## Homo sapiens Ankyrin repeat domain-containing protein 17 (ANKRD17) (entries 1 to 216 of 648)

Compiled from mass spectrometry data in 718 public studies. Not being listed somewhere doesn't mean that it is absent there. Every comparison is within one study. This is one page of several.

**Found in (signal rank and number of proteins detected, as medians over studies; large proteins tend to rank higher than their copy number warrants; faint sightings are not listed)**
  cardiac organoids [no. 160 of 6600 (1 study)]
  embryoid bodies [no. 320 of 7200 (1 study)]
  colon cancer cells [no. 410 of 6100 (1 study)]
  D283 Med cells [no. 520 of 9600 (1 study)]
  JJN-3 cells [no. 590 of 8400 (1 study)]
  NCI-H929 cells [no. 620 of 8500 (1 study)]
  cholangiocytes [no. 580 of 7500 (1 study)]
  LM2 cells [no. 600 of 7400 (1 study)]
  urothelial cells (Homo sapiens with BK polyomavirus) [no. 690 of 7500 (1 study)]
  urothelial cells [no. 730 of 7500 (1 study)]
  iPSC-derived retinal pigment epithelium [no. 820 of 7600 (1 study)]
  soleus muscle [no. 780 of 5800 (1 study)]
  KBM-7 cells [no. 890 of 7500 (1 study)]
  T-ALL cells [no. 890 of 7500 (1 study)]
  foreskin fibroblasts [no. 890 of 7200 (1 study)]
  renal proximal tubular epithelial cells (Homo sapiens with BK polyomavirus) [no. 920 of 7500 (1 study)]
  renal proximal tubular epithelial cells [no. 930 of 7500 (1 study)]
  OVCAR-8 cells [no. 890 of 6600 (1 study)]
  bone marrow mesenchymal stem cells [no. 1000 of 7100 (1 study)]
  osteosarcoma cells [no. 1100 of 7100 (1 study)]
  iPSC-derived midbrain progenitor cells [no. 1000 of 6700 (1 study)]
  giant cell tumor of bone cells [no. 1100 of 7000 (1 study)]
  MEL202 R625G-DEG cells [no. 1100 of 7900 (1 study)]
  MDA-MB-231-LM2 cells [no. 1000 of 5600 (1 study)]
  AML cells [no. 1100 of 6200 (2 studies, 640 to 1500)]
  1321N1 cells [no. 1400 of 11000 (1 study)]
  LNCaP AI cells [no. 1200 of 6700 (1 study)]
  TIG-3 cells [no. 1200 of 6700 (1 study)]
  naive pluripotent stem cells [no. 970 of 4300 (1 study)]
  osteoblasts [no. 1300 of 7100 (1 study)]
  luminal progenitor cells [no. 1200 of 5800 (1 study)]
  HFFF2 cells (Homo sapiens with Human betaherpesvirus 5) [no. 1300 of 6800 (1 study)]
  lymphoma cell lines [no. 1600 of 9100 (1 study)]
  NALM-6 cells [no. 1500 of 8100 (1 study)]
  SK-BR-3 cells [no. 1200 of 5600 (3 studies, 940 to 2000)]
  SCaBER cells [no. 1200 of 5400 (1 study)]
  H9 embryonic stem cells [no. 1100 of 4600 (1 study)]
  iPSC-derived astrocytes (Homo sapiens with JC polyomavirus) [no. 1500 of 7600 (1 study)]
  ovarian clear cell carcinoma cells [no. 1300 of 6100 (1 study)]
  Ishikawa cells [no. 1300 of 5400 (2 studies, 680 to 1800)]
  OCI-Ly1 cells [no. 1500 of 7900 (1 study)]
  HLE-B3 cells [no. 1200 of 4600 (1 study)]
  DKFZ-BT40 cells [no. 1300 of 5600 (1 study)]
  LS180 cells [no. 1800 of 11000 (1 study)]
  NBL-S cells [no. 1100 of 3900 (1 study)]
  NCI-H1568 cells [no. 1500 of 7200 (1 study)]
  mesenchymal stem cells [no. 1500 of 6900 (2 studies, 710 to 2300)]
  Ewing sarcoma xenograft tumors (Homo sapiens with Mus musculus) [no. 1400 of 5600 (1 study)]
  HFFF2 cells [no. 1600 of 6700 (1 study)]
  RKO cells [no. 1400 of 5600 (8 studies, middle half 1200 to 1800)]
  GSC456 glioblastoma stem cells [no. 1700 of 7000 (1 study)]
  SNU-C5 cells (Homo sapiens with Escherichia coli) [no. 1900 of 9100 (1 study)]
  hTERT RPE-1 cells [no. 1700 of 7100 (3 studies, 1000 to 1900)]
  WM239A cells [no. 1700 of 7200 (1 study)]
  MD55A3 cells [no. 1800 of 7700 (1 study)]
  head and neck squamous cell carcinoma tumor [no. 2000 of 9200 (1 study)]
  cultured breast cell line [no. 1700 of 6900 (1 study)]
  trophectoderm-like cells [no. 1900 of 8600 (1 study)]
  SNU-C5 cells [no. 1900 of 8000 (1 study)]
  fibroblasts (Homo sapiens with Human betaherpesvirus 5) [no. 1800 of 6900 (1 study)]
  kidney tubular epithelial cells [no. 2100 of 9200 (1 study)]
  LM3 cells [no. 1600 of 5300 (1 study)]
  induced pluripotent stem cells [no. 1900 of 7500 (16 studies, middle half 1600 to 2200)]
  MRC-5 cells (Homo sapiens with Simian adenovirus Y25 with Severe acute respiratory syndrome coronavirus 2) [no. 1700 of 5900 (1 study)]
  MCF7-TR cells [no. 1200 of 3100 (1 study)]
  HFFF-TERT fibroblasts (Homo sapiens with Human betaherpesvirus 5) [no. 1900 of 7000 (2 studies, 1300 to 2500)]
  induced neurons [no. 1900 of 7600 (3 studies, 1400 to 2600)]
  Caco-2 cells [no. 1800 of 6800 (3 studies, 1200 to 3800)]
  SK-MEL-28 cells [no. 2300 of 11000 (1 study)]
  prostate cancer cells [no. 1700 of 5800 (2 studies, 770 to 2600)]
  iPSC-derived neural cells [no. 2000 of 8300 (1 study)]
  fibroblasts (Homo sapiens with Murine respirovirus) [no. 1900 of 7300 (1 study)]
  K029A cells [no. 1800 of 6600 (1 study)]
  HT-1080 cells [no. 2000 of 8200 (3 studies, 1100 to 2500)]
  RC-K8 cells [no. 2000 of 7800 (1 study)]
  Flp-In T-REx 293 cells [no. 2100 of 8300 (1 study)]
  fibroblasts [no. 2000 of 7300 (3 studies, 1900 to 3000)]
  A375 cells [no. 1800 of 6000 (12 studies, middle half 1600 to 2100)]
  QBI-293 cells [no. 1900 of 7000 (1 study)]
  MDA-MB-468 cells [no. 1800 of 6200 (4 studies, 1200 to 2400)]
  pancreatic islets [no. 1600 of 4700 (1 study)]
  lentoid bodies [no. 2200 of 8700 (1 study)]
  glioblastoma cells [no. 2200 of 8700 (2 studies, 1500 to 2800)]
  stem cell-derived cerebral organoids [no. 1800 of 5600 (1 study)]
  U251 cells [no. 1700 of 5400 (3 studies, 1500 to 1800)]
  MRC-5 cells [no. 1800 of 5900 (1 study)]
  embryonic stem cells [no. 2000 of 7200 (5 studies, 850 to 5000)]
  CHP-212 cells [no. 1000 of 1900 (1 study)]
  VCaP cells [no. 2000 of 7100 (1 study)]
  neuroblastoma cells [no. 1500 of 3800 (1 study)]
  myotubes [no. 1700 of 4800 (1 study)]
  HEK293T cells [no. 1800 of 5600 (40 studies, middle half 1200 to 2400)]
  tumor [no. 1900 of 6200 (1 study)]
  glioma stem cells [no. 2300 of 8500 (2 studies, 2100 to 2500)]
  A375R cells [no. 1900 of 5600 (1 study)]
  iPS cells [no. 1500 of 3800 (4 studies, 1400 to 2100)]
  1BR3-hTERT cells [no. 2100 of 7400 (1 study)]
  SEM cells [no. 2300 of 8100 (1 study)]
  HCCLM3 cells [no. 1900 of 5800 (1 study)]
  K562 cells [no. 2000 of 6500 (20 studies, middle half 1600 to 2800)]
  cancer cell lines [no. 2100 of 6900 (2 studies, 1300 to 2900)]
  dermal microvascular endothelial cells [no. 2100 of 6700 (2 studies, 1200 to 2900)]
  SCC13 cells [no. 1700 of 4400 (1 study)]
  HEK293T cells (Homo sapiens with Severe acute respiratory syndrome coronavirus 2) [no. 1800 of 5200 (1 study)]
  NCI-H1650 cells [no. 1500 of 3300 (1 study)]
  umbilical vein endothelial cells [no. 2000 of 5900 (3 studies, 1700 to 3100)]
  retinal pigment epithelium [no. 2200 of 7100 (1 study)]
  HEK293A cells [no. 1700 of 4400 (1 study)]
  U2OS cells [no. 1900 of 5400 (17 studies, middle half 1800 to 2200)]
  Huh-7 Lunet cells [no. 1400 of 2700 (1 study)]
  breast [no. 2000 of 5900 (1 study)]
  BJ-5ta cells [no. 2100 of 6400 (1 study)]
  BJ fibroblasts [no. 1300 of 2500 (1 study)]
  BLM cells [no. 2300 of 7700 (1 study)]
  MCF10A cells [no. 2200 of 6800 (6 studies, 1000 to 3600)]
  LGG275 astrocytoma cells [no. 2000 of 5300 (1 study)]
  tumor pericytes [no. 2000 of 5600 (1 study)]
  MOLT-4 cells [no. 2000 of 5600 (2 studies, 1100 to 3000)]
  skeletal muscle [no. 1600 of 3600 (2 studies, 580 to 2700)]
  THP-1 cells [no. 2100 of 6100 (9 studies, middle half 2000 to 3300)]
  OCI-AML3 cells [no. 1700 of 4100 (3 studies, 1000 to 3300)]
  SK-N-BE(2) cells [no. 2300 of 6800 (2 studies, 1500 to 3000)]
  EBC-1 cells [no. 2300 of 7100 (1 study)]
  Burkitt lymphoma tumor [no. 1900 of 4900 (1 study)]
  H4 cells [no. 2000 of 5100 (1 study)]
  PC-3 and PC-3M cells [no. 1400 of 2600 (1 study)]
  DLD-1 cells [no. 2200 of 6600 (5 studies, 1800 to 3500)]
  SUM159PT cells [no. 2100 of 6000 (4 studies, 910 to 3500)]
  HCT116 cells [no. 2100 of 6000 (21 studies, middle half 1700 to 2800)]
  BE(2)-C cells [no. 2100 of 5400 (2 studies, 1300 to 2800)]
  placenta barrier model [no. 2300 of 7000 (1 study)]
  endometrium [no. 1800 of 4000 (1 study)]
  endothelial cells [no. 1800 of 4300 (1 study)]
  H460 cells [no. 2300 of 6500 (1 study)]
  SW620 cells [no. 2300 of 6700 (4 studies, 1700 to 2800)]
  HAP1 cells [no. 2400 of 7100 (9 studies, middle half 2100 to 2800)]
  DKFZ-BT66 cells [no. 2100 of 5700 (1 study)]
  A2780 cells [no. 2500 of 7600 (2 studies, 2400 to 2500)]
  NB1 cells [no. 2600 of 8300 (2 studies, 2200 to 3000)]
  MDA-MB-231 cells [no. 2000 of 5100 (27 studies, middle half 1500 to 2800)]
  T-REx-293 cells [no. 2400 of 7100 (2 studies, 1400 to 3400)]
  meibomian gland carcinoma cells [no. 1700 of 3800 (1 study)]
  SH-SY5Y cells [no. 2500 of 7500 (13 studies, middle half 2200 to 3100)]
  WPMY-1 cells [no. 1600 of 3100 (1 study)]
  ARPE-19 cells [no. 2600 of 8300 (1 study)]
  keratinocytes [no. 1900 of 4600 (2 studies, 1400 to 2500)]
  HEK293 cells [no. 2300 of 6500 (38 studies, middle half 1700 to 2700)]
  brain microvascular endothelial cells [no. 2000 of 4900 (5 studies, 1100 to 3300)]
  SU-DIPGXIII cells [no. 1500 of 2600 (1 study)]
  NLF cells [no. 1700 of 3600 (1 study)]
  ERα-CALUX cells [no. 2000 of 4700 (1 study)]
  U-87 MG cells [no. 2600 of 7900 (2 studies, 2500 to 2700)]
  SK-OV-3 cells [no. 1800 of 3900 (1 study)]
  A549 cells (Homo sapiens with Simian adenovirus Y25 with Severe acute respiratory syndrome coronavirus 2) [no. 2400 of 6400 (1 study)]
  neural stem cells [no. 2800 of 8400 (2 studies, 2700 to 2800)]
  LS1034 cells [no. 2700 of 7900 (1 study)]
  Ramos cells [no. 2300 of 5500 (4 studies, 2000 to 2400)]
  iPSC-derived podocytes [no. 1800 of 3400 (1 study)]
  MM.1S cells [no. 2500 of 6400 (4 studies, 1700 to 3500)]
  22Rv1 cells [no. 2500 of 6300 (4 studies, 1600 to 4600)]
  MAST109 cells [no. 2900 of 8700 (1 study)]
  Jurkat cells [no. 2500 of 6500 (13 studies, middle half 2100 to 2800)]
  valve interstitial cells [no. 2700 of 7600 (1 study)]
  breast tumor [no. 2400 of 5700 (2 studies, 1800 to 3000)]
  iPSC-derived cardiac cells [no. 2600 of 6800 (1 study)]
  hepatic progenitor cells [no. 1800 of 3400 (1 study)]
  Merkel cell carcinoma xenograft tumor (Homo sapiens with Mus musculus) [no. 3300 of 11000 (1 study)]
  hESC-derived organoids [no. 2700 of 7200 (1 study)]
  HFFF-TERT fibroblasts [no. 2700 of 6900 (2 studies, 1700 to 3700)]
  HFFF-TERT fibroblasts (Homo sapiens with Vaccinia virus) [no. 2700 of 6900 (2 studies, 1700 to 3700)]
  choroid plexus organoids [no. 2600 of 6300 (1 study)]
  Flp-In 293 cells [no. 2800 of 7700 (1 study)]
  CHLA-266 cells [no. 1700 of 2700 (1 study)]
  A-498 cells [no. 2400 of 5300 (2 studies, 2200 to 2500)]
  Hep3B2.1-7 cells [no. 2600 of 6600 (1 study)]
  HT-29 cells [no. 2800 of 7500 (5 studies, 550 to 4300)]
  T24 cells [no. 2900 of 7700 (2 studies, 2700 to 3000)]
  OV81.2 cells [no. 2800 of 7200 (1 study)]
  iPSC-derived neuronal cells [no. 2900 of 7600 (1 study)]
  LNCaP cells [no. 2500 of 6000 (7 studies, 940 to 4500)]
  liver sinusoidal endothelial cells [no. 2700 of 6800 (1 study)]
  HFF-1 cells [no. 2800 of 7200 (2 studies, 2400 to 3200)]
  bone marrow stromal stem cells [no. 2000 of 3700 (1 study)]
  BT40 cells [no. 2300 of 4600 (1 study)]
  A431 cells [no. 3000 of 8000 (2 studies, 2700 to 3300)]
  HL-60 cells [no. 2500 of 5700 (3 studies, 1700 to 3500)]
  KM12 cells [no. 2700 of 6700 (1 study)]
  N/TERT keratinocytes [no. 2300 of 4700 (1 study)]
  EGI-1 cells [no. 2500 of 5800 (1 study)]
  RPE1 cells [no. 2400 of 5100 (2 studies, 1900 to 2800)]
  RCC4 cells [no. 2700 of 6300 (1 study)]
  melanoma [no. 2900 of 7400 (2 studies, 2400 to 3400)]
  EOL-1 cells [no. 2600 of 5900 (1 study)]
  MOLM-13 cells [no. 2600 of 5800 (3 studies, 2400 to 3700)]
  BT-549 cells [no. 2600 of 5900 (4 studies, 1800 to 3100)]
  SKOV3-IP1 cells [no. 2700 of 6300 (1 study)]
  UT-7 cells [no. 2600 of 5900 (1 study)]
  THP-1 macrophages (Homo sapiens with Vaccinia virus) [no. 2900 of 7200 (1 study)]
  A549-ACE2 cells [no. 2600 of 5700 (2 studies, 2500 to 2700)]
  BT-474 cells [no. 2600 of 5800 (4 studies, 1400 to 3100)]
  Huh7 cells [no. 2900 of 7400 (6 studies, 670 to 3900)]
  OECM-1 cells [no. 2800 of 6700 (1 study)]
  SW48 cells [no. 2000 of 3400 (1 study)]
  skeletal muscle myotubes [no. 2000 of 3400 (2 studies, 1900 to 2200)]
  trophectoderm stem cells [no. 1900 of 3000 (1 study)]
  ABC-1 cells [no. 2000 of 3300 (1 study)]
  Caki-1 cells [no. 2000 of 3400 (1 study)]
  cortical organoids [no. 2400 of 4900 (3 studies, 2000 to 3300)]
  SU.86.86 cells [no. 3100 of 7900 (1 study)]
  trophoblast stem cells [no. 2300 of 4400 (1 study)]
  mesangial cells [no. 2900 of 6800 (1 study)]
  GP2d cells [no. 2700 of 6200 (1 study)]
  SaOS-2 cells [no. 2900 of 7000 (1 study)]
  OPM-2 cells [no. 3200 of 8100 (1 study)]
  MIA PaCa-2 cells [no. 2700 of 6100 (5 studies, 1500 to 3600)]
  SK-MEL-147 cells [no. 3100 of 8000 (1 study)]